**Pseudomonas aeruginosa PA1043, Collagen-like protein**

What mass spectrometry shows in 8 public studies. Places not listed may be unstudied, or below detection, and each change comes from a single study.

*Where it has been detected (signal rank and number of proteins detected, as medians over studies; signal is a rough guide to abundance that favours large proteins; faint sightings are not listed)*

- cultured cells (Pseudomonas aeruginosa with Pseudomonas phage WCHPA-P1)  #1200 of 3400 (1 study)
- cultured cells  #1400 of 3500 (6 studies, 1300 to 2500)
- cultured cells (Pseudomonas aeruginosa with Pseudomonas phage phiKZ)  #1400 of 3300 (1 study)

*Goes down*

- oxaborole-resistant mutant 11 vs wild type [Pseudomonas aeruginosa cultured in LB medium to early stationary phase]: 1.5× (n=4)